**Zbtb14 Zinc finger and BTB domain-containing protein 14, Mus musculus [Q08376]**

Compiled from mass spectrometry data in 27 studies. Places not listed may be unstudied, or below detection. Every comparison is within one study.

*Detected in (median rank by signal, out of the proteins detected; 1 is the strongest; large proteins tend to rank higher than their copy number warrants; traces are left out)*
• spinal cord macrophages	no. 2700 of 8400 (1 study)
• naive CD4+ T cells	no. 2000 of 4200 (2 studies, 1600 to 2400)
• activated CD4+ T cells	no. 2900 of 4800 (1 study)
• microglia	no. 3500 of 7000 (3 studies, 1800 to 4800)
• preMegE bone marrow progenitors	no. 2700 of 4200 (1 study)
• CD4+ T cells	no. 3600 of 7100 (5 studies, 3200 to 3900)
• preCFU-E bone marrow progenitors	no. 3000 of 4400 (1 study)
• lymph node T cells	no. 3800 of 7000 (1 study)
• retina	no. 4000 of 7300 (3 studies, 2000 to 5100)
• bone marrow inflammatory monocytes	no. 3900 of 6700 (1 study)
• B cells	no. 4100 of 7000 (2 studies, 3600 to 4700)
• T cells	no. 4000 of 6100 (1 study)
• blood progenitor cells	no. 4700 of 8300 (1 study)
• embryonic stem cells	no. 4900 of 7200 (1 study)
• embryonic fibroblasts	no. 5300 of 7700 (1 study)
• anterior presomitic mesoderm	no. 5300 of 7800 (1 study)
• somites	no. 5400 of 7800 (1 study)
• brain	no. 7300 of 11000 (1 study)

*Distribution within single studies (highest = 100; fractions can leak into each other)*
• fractions of neural stem cells: nucleus 100, whole 10, cytosol 8

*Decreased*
• primary B cells from mouse lymph nodes, activated in culture; LPS + IL-4 stimulation vs naive: 4× (n=3)
• primary B cells from mouse lymph nodes; activated vs naive: 6.5× (n=3)
• CD19+ B cells sorted from lymph nodes of adult C57BL/6 mice; LPS and IL-4 (24 h) vs naive: 3× (n=3)
• B cells purified from lymph nodes of adult C57BL/6 mice; anti-CD40 (40 h) vs naive: 2.7× (n=3)
• B cells purified from lymph nodes of adult C57BL/6 mice; anti-CD40 + IL-4 (40 h) vs naive: 3.3× (n=3)
• B cells purified from lymph nodes of adult C57BL/6 mice; anti-IgM (40 h) vs naive: 9.5× (n=3)
• B cells purified from lymph nodes of adult C57BL/6 mice; anti-IgM + anti-CD40 (40 h) vs naive: 11× (n=3); this study has 2 more such comparisons
• CD8+ T cells from wild-type mice; CD3/CD28 stimulation for 48 h vs not stimulated, Foxk1 knockout: 1.6× (n=4)

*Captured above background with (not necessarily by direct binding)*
• streptavidin pull-downs of nuclear lysates from mouse embryonic stem cells expressing BASU-tagged constructs; TAF3 reader-BASU pull-down vs nuclear BASU alone: quantified only in TAF3 reader (n=4)

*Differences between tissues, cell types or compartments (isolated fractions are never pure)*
• mouse neural stem cells; nucleus vs whole cell input: 9.6× higher (n=4)
• mouse neural stem cells; nucleus vs cytosol: 11× higher (n=4)